Arabidopsis thaliana Ubiquitin carboxyl-terminal hydrolase 14 (UBP14)

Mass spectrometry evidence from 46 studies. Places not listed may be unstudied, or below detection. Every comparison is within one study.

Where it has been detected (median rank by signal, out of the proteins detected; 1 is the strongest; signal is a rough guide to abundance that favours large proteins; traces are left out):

  mature pollen — #230 of 3700 (1 study)
  cell suspension culture — #570 of 4800 (1 study)
  embryo — #550 of 1900 (1 study)
  seed — #1400 of 7800 (1 study)
  cultured cells — #1100 of 3500 (3 studies, 500 to 1200)
  dry seed — #1000 of 2800 (1 study)
  root — #1800 of 5700 (6 studies, 1300 to 3400)
  seedling — #1700 of 4600 (14 studies, middle half 1300 to 2300)
  whole plant — #1800 of 4800 (4 studies, 1100 to 4500)
  leaf epidermis — #1700 of 3700 (1 study)
  leaf — #1700 of 3200 (5 studies, 1300 to 2000)
  rosette — #1500 of 2500 (1 study)
  leaf epidermis (Arabidopsis thaliana with Fusarium graminearum) — #2200 of 3600 (1 study)
  shoot — #2400 of 4100 (4 studies, 1900 to 3800)

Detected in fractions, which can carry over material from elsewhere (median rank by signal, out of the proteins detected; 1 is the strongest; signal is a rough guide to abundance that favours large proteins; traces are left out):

  cell suspension culture, soluble fraction — #620 of 6000 (1 study)
  seed, polysomes — #1400 of 5300 (1 study)
  seed, monosomes — #1500 of 6300 (1 study)

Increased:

  Cvi-0 vs Col-0, imbibed seeds, monosomal fraction — seeds of Arabidopsis thaliana accession Cvi-0 vs seeds of Arabidopsis thaliana accession Col-0 — 2.2-fold (n=3)
  Cvi-0 vs Col-0, imbibed seeds, polysomal fraction — seeds of Arabidopsis thaliana accession Cvi-0 vs seeds of Arabidopsis thaliana accession Col-0 — 2.1-fold (n=3)
  150 mM NaCl for 2 days vs untreated, in Col-0 — seedlings of Arabidopsis thaliana Col-0 — 4.6-fold (n=3)
  var1-1 mutant vs wild type, under cold stress at 12 °C — whole Arabidopsis thaliana plants — 1.9-fold (n=3)
  carbon starvation vs control with carbon, in atg8 nine-gene mutant — Arabidopsis thaliana plants — 1.6-fold (n=4)

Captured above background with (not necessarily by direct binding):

  nuclear TurboID-YFP-NLS vs wild type, both with 50 µM biotin for 3 h — streptavidin pull-downs from 5-day-old Arabidopsis thaliana seedlings — 7.5-fold (n=3)
  GBPL3-TurboID-3HA pull-down vs wild-type control pull-down — streptavidin pull-downs from biotin-treated 7-day-old Arabidopsis thaliana seedlings — quantified only in GBPL3 bait (n=2)
  PNET1-TurboID pull-down vs wild type — streptavidin pull-downs of biotinylated proteins from 4-day-old Arabidopsis thaliana seedlings — quantified only in PNET1-TurboID (n=2)

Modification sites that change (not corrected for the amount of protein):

  K203 ubiquitination (K-ε-GG) (Q8L6Y1): dexamethasone (10 µM, 6 h, VND7 induction) vs mock, in VND7-VP16-GR line — 10-day-old Arabidopsis thaliana seedlings — 2.8-fold higher (n=4)